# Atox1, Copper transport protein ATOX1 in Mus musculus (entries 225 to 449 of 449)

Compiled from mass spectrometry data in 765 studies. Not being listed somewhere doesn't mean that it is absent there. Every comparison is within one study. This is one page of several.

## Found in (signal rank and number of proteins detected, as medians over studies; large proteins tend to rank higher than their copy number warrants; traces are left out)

- embryo: rank 1600 of 5400 (2 studies, 1300 to 1900)
- diaphragm: rank 1700 of 6100 (1 study)
- intestinal epithelial cells: rank 1900 of 7300 (1 study)
- cardiac endothelial cells: rank 1000 of 2100 (1 study)
- bone marrow monocytes: rank 1400 of 4100 (1 study)
- back skin: rank 1300 of 3600 (1 study)
- thoracic aorta: rank 2000 of 7900 (1 study)
- gonadal white adipose tissue: rank 730 of 1000 (1 study)
- dentate gyrus granule cell layer: rank 1400 of 3700 (1 study)
- heart infarct border zone: rank 1200 of 2900 (1 study)
- bone marrow neutrophils: rank 1500 of 4000 (3 studies, 520 to 2300)
- glomerular endothelial cells: rank 1500 of 4000 (1 study)
- spermatocytes: rank 1900 of 7000 (1 study)
- lens fiber cells: rank 1100 of 2300 (1 study)
- flexor digitorum brevis muscle: rank 960 of 1700 (1 study)
- lung fibroblasts: rank 2000 of 7100 (1 study)
- cardiomyocytes: rank 1800 of 5800 (2 studies, 580 to 3000)
- trachea: rank 840 of 1300 (1 study)
- spinal cord macrophages: rank 2200 of 8400 (1 study)
- type II pneumocytes: rank 960 of 1600 (1 study)
- primary hepatocytes: rank 1700 of 4900 (2 studies, 210 to 3200)
- spinal cord neural stem cells: rank 1800 of 5400 (1 study)
- fibroblasts: rank 1900 of 6400 (2 studies, 1400 to 2500)
- alveolar type 2 cells: rank 1500 of 3700 (1 study)
- sperm: rank 1600 of 4200 (3 studies, 530 to 1600)
- corpus callosum: rank 1800 of 5100 (2 studies, 1100 to 2400)
- spinal cord stem cell cultures: rank 1700 of 4900 (1 study)
- kidney medullary cells: rank 1600 of 4200 (1 study)
- colon absorptive progenitor cells: rank 1000 of 1600 (1 study)
- reprogrammed hepatocytes: rank 1500 of 3800 (1 study)
- cortical projection neurons: rank 950 of 1400 (1 study)
- 8-cell embryo: rank 1600 of 3900 (2 studies, 270 to 2900)
- morula: rank 1700 of 4300 (2 studies, 220 to 3100)
- thalamus: rank 1800 of 5200 (2 studies, 830 to 2800)
- activated B cells: rank 2300 of 7800 (2 studies, 1700 to 2800)
- colon epithelial cells: rank 1800 of 4700 (5 studies, 500 to 3500)
- distal colon: rank 2000 of 6000 (1 study)
- metaphase II oocytes: rank 1100 of 1600 (1 study)
- Th17 cells: rank 1500 of 3100 (1 study)
- proximal colon: rank 2000 of 5900 (1 study)
- olfactory bulb: rank 1600 of 3600 (1 study)
- pancreas: rank 1900 of 4800 (4 studies, 270 to 2700)
- posterior presomitic mesoderm: rank 2300 of 7400 (1 study)
- retinal progenitor cells: rank 1900 of 4700 (1 study)
- anterior presomitic mesoderm: rank 2400 of 7500 (1 study)
- ileum: rank 2200 of 6100 (1 study)
- lung neutrophils: rank 1800 of 4000 (2 studies, 1600 to 2000)
- gastruloids: rank 2000 of 5000 (1 study)
- somites: rank 2500 of 7500 (1 study)
- naive CD8+ T cells: rank 2000 of 4700 (2 studies, 1400 to 2500)
- immortalized macrophages: rank 2000 of 4900 (1 study)
- spermatogonia: rank 2200 of 5900 (2 studies, 1400 to 3000)
- lung tumor: rank 2000 of 5000 (2 studies, 1200 to 2900)
- spleen B cells: rank 2200 of 5300 (1 study)
- Pfa1 embryonic fibroblasts: rank 1600 of 2800 (1 study)
- liver endothelial cells: rank 1900 of 4100 (1 study)
- triceps brachii muscle: rank 1400 of 2000 (1 study)
- N9 microglia: rank 2500 of 6300 (1 study)
- podocytes: rank 2800 of 7400 (1 study)
- Th2 cells: rank 2800 of 7200 (1 study)
- cortical astrocytes: rank 2600 of 6500 (1 study)
- liver sinusoidal endothelial cells: rank 2600 of 6500 (1 study)
- tenocytes: rank 2700 of 6200 (1 study)
- Hoxb8-FL cells: rank 1700 of 2600 (1 study)
- embryo head: rank 3000 of 7400 (1 study)
- NSC-34 cells: rank 2800 of 6300 (1 study)
- head: rank 2700 of 5800 (1 study)
- B16 cells: rank 2700 of 5600 (1 study)
- LLC cells: rank 2700 of 5500 (1 study)
- B cells: rank 3100 of 6800 (2 studies, 1600 to 4500)
- ventral tegmental area: rank 2100 of 3200 (1 study)
- cortical neurons (Mus musculus with West Nile virus): rank 2700 of 4800 (1 study)
- prefrontal cortex: rank 2900 of 5100 (3 studies, 2400 to 3500)
- hippocampal graft (Homo sapiens with Mus musculus): rank 3600 of 7600 (1 study)
- visceral adipose tissue: rank 3900 of 8700 (1 study)
- lymph node T cells: rank 3500 of 7000 (1 study)
- alveolar macrophages: rank 2800 of 4000 (1 study)
- subcutaneous adipose tissue: rank 4200 of 8700 (1 study)
- colon epithelium (Mus musculus with Citrobacter rodentium): rank 3700 of 6300 (1 study)
- colon (Mus musculus with Citrobacter rodentium): rank 3200 of 4700 (1 study)
- blood myeloid cells: rank 4000 of 6000 (1 study)
- ML-1 cells: rank 4800 of 7000 (1 study)
- primary neurons: rank 5600 of 9200 (1 study)

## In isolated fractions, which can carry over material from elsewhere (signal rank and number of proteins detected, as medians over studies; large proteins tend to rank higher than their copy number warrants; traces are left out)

- cancer-associated fibroblasts, culture medium: rank 140 of 3400 (1 study)
- gonadal white adipocytes, culture medium: rank 230 of 6900 (1 study)
- Tm1 cells, culture medium: rank 130 of 940 (1 study)
- bone marrow, cytoplasm: rank 390 of 7300 (1 study)
- cortical neuron neurites, neurites: rank 330 of 4500 (1 study)
- Melan-a cells, culture medium: rank 160 of 850 (1 study)
- hepatocytes, culture medium: rank 220 of 1400 (1 study)
- blood serum, VLDL: rank 200 of 960 (1 study)
- brain microvessels, microvascular fragments: rank 610 of 9100 (1 study)
- cortical neuron soma, soma: rank 560 of 5800 (1 study)
- brain, peptide fraction (molecular weight cut-off filtrate): rank 200 of 680 (1 study)
- astrocytes, culture medium: rank 470 of 3400 (1 study)
- embryonic stem cells, cytosol: rank 470 of 3300 (1 study)
- 9091 pancreatic cancer cells, culture medium: rank 440 of 2700 (1 study)
- MC38 cells, culture medium: rank 360 of 1800 (1 study)
- skeletal muscle, soluble fraction: rank 490 of 3100 (1 study)
- brain endothelial cells, culture medium: rank 400 of 2000 (1 study)
- lung, soluble fraction: rank 400 of 1900 (1 study)
- bone marrow-derived macrophages, culture medium: rank 320 of 1200 (1 study)
- pancreatic cancer cells, culture medium: rank 480 of 2800 (1 study)
- liver, membranes: rank 550 of 3500 (1 study)
- cytotoxic T cells, culture medium: rank 300 of 1000 (1 study)
- primary hepatocytes, culture medium: rank 500 of 2900 (1 study)
- liver, cytoplasm: rank 770 of 6600 (1 study)
- bone marrow neutrophils, neutrophil extracellular traps: rank 660 of 4600 (1 study)
- lung, insoluble fraction: rank 430 of 2000 (1 study)
- 8661 pancreatic cancer cells, culture medium: rank 580 of 2600 (1 study)
- iKras PDAC cells, RNA-bound proteins (OOPS interface): rank 590 of 2600 (1 study)
- iKras PDAC cells, OOPS organic phase: rank 640 of 2600 (1 study)
- C2C12 cells, cytoplasm: rank 1100 of 6900 (1 study)
- kidney, nuclear extract: rank 1200 of 7200 (1 study)
- inferior colliculus, synaptosome-enriched P2 fraction: rank 1000 of 4700 (1 study)
- bone marrow neutrophils, neutrophil extracellular traps (Mus musculus with SFTS virus): rank 980 of 4200 (1 study)
- MH-S cells, extracellular vesicles: rank 1000 of 4300 (1 study)
- hippocampus, synaptosomes: rank 1200 of 5000 (1 study)
- brain, synaptoneurosomes: rank 1200 of 4300 (1 study)
- cerebral cortex, cytosol: rank 1800 of 8200 (1 study)
- lung, nuclear extract: rank 2000 of 7400 (1 study)
- hippocampus, cytosol: rank 2100 of 7800 (1 study)
- liver, nuclear extract: rank 1900 of 6500 (1 study)

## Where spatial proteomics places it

- actin-binding proteins: cortical neurons, primary neurons
- cytosol: E14TG2a cells
- cytoplasm: liver

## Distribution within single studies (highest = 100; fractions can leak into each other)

- glomerular endothelial cells 100, mesangial cells 18
- kidney 100, liver 79, brain 48
- kidney 100, spleen 93, thymus 72, lung 39
- MII oocytes 100, late 2-cell embryo 69, 4-cell embryo 69, late 1-cell embryo 59, down to blastocyst 28
- skeletal muscle 100, muscle-tendon junction 89, tendon 18
- microglia 100, BV-2 cells 45, cultured microglia 21
- liver 100, kidney 93, brain 46
- liver 100, kidney 89, subcutaneous white adipose tissue 80, gonadal adipose tissue 68, down to bone marrow 9
- sciatic nerve 100, dorsal root ganglion 51, paw skin 28, dorsal spinal cord 28

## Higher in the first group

- low-quality vs standard-quality feeder layer, medium at 6 h — conditioned medium of lethally irradiated mouse 3T3-J2 fibroblast feeder cells — 3.9× (n=3)
- trametinib plus nintedanib (3 days) vs untreated — secreted proteins in concentrated culture supernatant of mouse 9091 pancreatic cancer cells — 2.2× (n=3)
- trametinib plus nintedanib (7 days) vs untreated — secreted proteins in concentrated culture supernatant of mouse 9091 pancreatic cancer cells — 2.2× (n=3)
- angiotensin II infusion vs saline — aorta segments of adult male Apoe-/- mice — 1.7× (n=48)
- activated vs naive — primary B cells from mouse lymph nodes — 2.5× (n=3)
- mTOR inhibitor (5 days) vs normal E4.5 — single pre-implantation mouse embryos — 1.7× (n=4)
- FOXK1 overexpression vs empty vector, both activated with CD3/CD28 for 24 h — primary CD4+ T cells from mice transduced with a Foxk1 vector vs primary CD4+ T cells from mice transduced with an empty vector — 1.9× (n=4)
- 18 months vs 3 months of age, A30P transgenic — cerebrospinal fluid of mice — 3.2× (n=6)
- lysolecithin lesion at 14 dpi vs no injection — corpus callosum of mice — 1.5× (n=5)
- 48 h of epiblast-like cell induction vs untreated — mouse embryonic stem cells (E14TG2a) differentiated towards epiblast-like cells — 1.6× (n=4)
- 72 h of epiblast-like cell induction vs untreated — mouse embryonic stem cells (E14TG2a) differentiated towards epiblast-like cells — 1.7× (n=4)
- epiblast-like cells (48 h differentiation) vs naive embryonic stem cells, both wild type — epiblast-like cells differentiated for 48 h from mouse J1 embryonic stem cells vs naive mouse J1 embryonic stem cells cultured in 2i/LIF — 1.6× (n=3)
- heterozygous Chchd10 mutant knock-in vs wild type — heart tissue of mice — 1.3× (n=4)
- AAV wild-type Rbm20 vs PBS, in wild-type mice — hearts of mice — 1.5× (n=4)
- high-fat diet-induced obesity vs chow-fed control — inguinal white adipose tissue of adult male C57BL/6J mice — 2.2× (n=5)
- Foxn1 overexpression vs GFP control, both in hypoxia — cultured mouse keratinocytes co-cultured with dermal fibroblasts — 1.6×
- postnatal day 1 vs embryonic day 15.5, wild type — whole lenses of postnatal day 1 C57BL/6J mice vs whole lenses of embryonic day 15.5 C57BL/6J mice — 1.4× (n=3)
- NRF1 knockout vs control — liver of adult C57BL/6 mice — 1.6× (n=12)
- hepatocyte Tsc1 knockout with RagA GTP vs wild type — livers of adult female mice after 24 h fasting — 1.7× (n=4)
- hepatocyte-specific Atg7 knockout vs control — cytoplasmic fraction of livers from 3-month-old C57BL/6 mice — 2.2×
- hepatocyte Atg7 knockout with p62 S351A vs control — cytoplasmic fraction of livers from 3-month-old C57BL/6 mice — 1.7×
- LPS plus insulin vs saline control — lung of adult male C57BL/6 mice — 1.7× (n=3)
- bleomycin vs saline, in Vcan heterozygous mice — lung tissue of mice — 2.7× (n=3)
- 32 °C vs 37 °C, both in 350 mOsm/l medium — quiescent primary lung fibroblasts from mice, grown to confluence in culture — 1.5× (n=2)
- IL-4 and IL-33 vs untreated — cultured primary mouse mast cells — 1.7× (n=4)
- IgE, IL-4 and IL-33 vs untreated — cultured primary mouse mast cells — 1.6× (n=4)
- monocytic MDSC vs TAM — purified monocytic myeloid-derived suppressor cells differentiated ex vivo from bone marrow of C57BL/6 mice vs ex vivo differentiated bone marrow-derived myeloid cells of C57BL/6 mice cultured in B16F0-MCSF conditioned medium — 1.7× (n=3)
- chronic hypoxia vs standard chow diet (normoxia) — right ventricle of adult mice — 1.5× (n=4)
- zygotene vs leptotene spermatocytes — sorted male germ cells from mouse testis — 1.6× (n=3)
- early diplotene vs late pachytene spermatocytes — sorted male germ cells from mouse testis — 1.6× (n=3)
- 4 weeks vs 1 week of age — spleen of C57BL/6J mice — 1.5× (n=10)
- cold (5 °C) vs thermoneutral (30 °C), 3 weeks — subcutaneous white adipose tissue of male C57BL/6J mice — 1.7× (n=5)
- NHWD870 (4 mg/kg, 3 weeks) vs untreated — testis of six-week-old male C57 mice — 1.5× (n=3)
- HDAC1 knockout vs wild type, under classical Th2 polarisation — in vitro polarised CD4+ T cells from spleen and lymph nodes of mice — 1.3× (n=4)
- IL-33 (day 19) vs PBS — urine of mice — 2× (n=3)

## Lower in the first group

- LPS + IL-4 stimulation vs naive — primary B cells from mouse lymph nodes, activated in culture — 4.8× (n=3)
- LPS and IL-4 (24 h) vs naive — CD19+ B cells sorted from lymph nodes of adult C57BL/6 mice — 3.7× (n=3)
- anti-CD40 + IL-4 (40 h) vs naive — B cells purified from lymph nodes of adult C57BL/6 mice — 2× (n=3)
- blastocyst vs full-grown oocyte — blastocysts from C57BL/6J female x PWK/PhJ male mice, cultured in vitro from 8-cell embryos vs full-grown oocytes of C57BL/6J female mice — 2.1× (n=2)
- 3 months vs 1 month old, wild type — crude synaptic vesicle fraction from brains of mice — 2× (n=3)
- CD3/CD28 activation for 24 h vs non-stimulated, empty vector — primary CD4+ T cells from mice transduced with an empty vector — 2.1× (n=4)
- CD3/CD28 stimulation for 48 h vs not stimulated, Foxk1 knockout — CD8+ T cells from wild-type mice — 3× (n=4)
- wild-type C. rodentium-attached cells (6 dpi) vs uninfected — EpCAM+ colonic epithelial cells sorted from distal colon of C57BL/6 mice — 3.1× (n=3)
- CRM12 C. rodentium-attached cells (6 dpi) vs uninfected — EpCAM+ colonic epithelial cells sorted from distal colon of C57BL/6 mice — 2.8× (n=3)
- C. rodentium-attached vs non-attached cells, wild-type infection at 6 dpi — EpCAM+ colonic epithelial cells sorted from distal colon of C57BL/6 mice — 1.4× (n=3)
- C. rodentium-attached vs non-attached cells, CRM12 infection at 6 dpi — EpCAM+ colonic epithelial cells sorted from distal colon of C57BL/6 mice — 1.7× (n=3)
- ZNG1 mutant vs wild type, both with Beng50 — cultured mouse cells with mutant ZNG1 vs cultured mouse cells with wild-type ZNG1 — 3.8× (n=4)
- CYLD-deficient vs wild-type, day 3 of reprogramming — mouse embryonic fibroblasts and early iPSC colonies during reprogramming with Yamanaka factors — 9.9× (n=3)
- serum/LIF steady state vs 2iL ground state — mouse E14Tg2a embryonic stem cells — 2× (n=3)
- 2iL to serum/LIF for 1 day vs 2iL — mouse E14Tg2a embryonic stem cells — 3.4× (n=3)
- 2iL to serum/LIF for 3 days vs 2iL — mouse E14Tg2a embryonic stem cells — 2.5× (n=3)
- RDEB vs wild type, 3-4 weeks old — forepaws of mice — 7.4× (n=3)
- 96 h vs 0 h — mouse embryonic stem cell-derived gastruloids — 2.1× (n=3)
- 120 h vs 0 h — mouse embryonic stem cell-derived gastruloids — 2.3× (n=3)
- p62 T352A knock-in vs p62 wild type, both with hepatocyte Atg7 knockout — cytoplasmic fraction of livers from 3-month-old C57BL/6 mice — 1.7×
- osmotic stress (sucrose 450 mosm/L, 24 h) vs control medium, both mock transfected — mouse embryonic fibroblast (MEF) cells — 3.5× (n=5)
- osmotic stress (sucrose 450 mosm/L, 24 h) vs control medium, both Bpgm knockdown — mouse embryonic fibroblast (MEF) cells — 2× (n=5)
- postnatal day 5 vs day 2 — oocytes isolated from mouse ovaries — 1.5× (n=6)
- 24 h 2D culture of primary hepatocytes vs whole liver — primary hepatocytes isolated from liver of adult male C57BL/6NTac mice and 2D-cultured vs liver of adult male C57BL/6NTac mice — 2.4× (n=8)
- Psmb7 knockout vs ROSA control knockout, untreated — RAW264.7-Dox-Cas9 mouse macrophage cells with Cas9 induced by doxycycline — 2× (n=3)
- Psmb7 knockout vs ROSA control knockout, both stimulated with LPS — RAW264.7-Dox-Cas9 mouse macrophage cells with Cas9 induced by doxycycline — 1.9× (n=3)
- fluvastatin pre-treatment vs none, both LPS + IL-4 in normal medium — splenic B cells from adult C57BL/6J mice — 1.7× (n=4)
- activated (CD11a-positive) vs control (CD11a-negative) CD4+ T cells, in wild-type mice — flow-sorted splenic CD4+ T cells from Plasmodium chabaudi-infected mice at day 6 of infection — 1.6× (n=3)
- exercise training vs sedentary — triceps muscle of mice — 1.6× (n=5)

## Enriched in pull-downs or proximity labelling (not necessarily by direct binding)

- Morc3-3xFLAG pull-down vs untagged control pull-down — anti-FLAG pull-downs from crosslinked chromatin of mouse embryonic stem cells — quantified only in Morc3-FLAG (n=3)
- wild-type Morc3-3xFLAG rescue pull-down vs untagged control pull-down — anti-FLAG pull-downs from crosslinked chromatin of mouse embryonic stem cells — quantified only in Morc3 wt rescue (n=3)
- TMEM192-3xHA anti-HA LysoIP vs untagged background, cells expressing human APOE3 — anti-HA lysosome immunoprecipitates from mouse Neuro-2a neuroblastoma cells — 16× (n=3)

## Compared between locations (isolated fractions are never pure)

- MoVes vs small EVs — extracellular vesicles from mouse 4T1 breast cancer cells — 1.6× higher (n=3)
- CD11b-high vs CD11b-low precursors, both from control mice — Mus musculus bone marrow monocytes — 1.8× higher (n=4)
- brain capillary fraction vs whole brain lysate — Mus musculus — 3.1× lower (n=4)
- isolated brain endothelial cells vs full brain tissue — Mus musculus — 3.6× higher (n=4)
- GFP-positive interneurons vs GFP-negative cells, both from sham mice — Mus musculus — 1.9× lower (n=6)
- dorsal spinal cord vs dorsal root ganglia — Mus musculus — 1.7× lower (n=6)
- nuclear extract vs cytosolic fraction — fractions of E14 mouse embryonic stem cells — 6× lower (n=2)
- BFP-positive vs reporter-negative cells — FACS-sorted cells from mouse embryonic stem cell-derived gastruloids — quantified only in BFP-positive (n=3)
- kidney vs brain — Mus musculus — 2.1× higher (n=2)
- kidney vs brain — Mus musculus — 2× higher (n=2)
- kidney vs liver, ZT4 — Mus musculus nuclear extract — 2.1× higher (n=3)
- abscess vs cortex, 4 days post infection — Mus musculus — 3.4× lower (n=3)
- liver vs brain — Mus musculus — 1.6× higher (n=2)
- liver vs brain — Mus musculus — 2.1× higher (n=2)
- lung vs kidney — Mus musculus — 2.9× lower (n=3)
- lung vs liver — Mus musculus membranes — 8.5× lower (n=3)
- mesangial cells vs endothelial cells — Mus musculus — 5.5× lower (n=5)
- pDC vs cDC1 — Mus musculus — 20× lower (n=4)
- outer nuclear layer vs photoreceptor segments, in control mice — Mus musculus — 1.7× lower (n=6)
- right atrium vs right ventricle — heart tissue of mice — 1.5× higher (n=3)
- epithelial cell-enriched fraction vs whole jejunum tissue — Mus musculus — 1.5× lower (n=9)
- tendon vs central muscle — soleus muscle of mice, dissected into parts — 5.1× lower (n=4)
- tendon vs muscle-tendon junction — soleus muscle of mice, dissected into parts — 5.1× lower (n=4)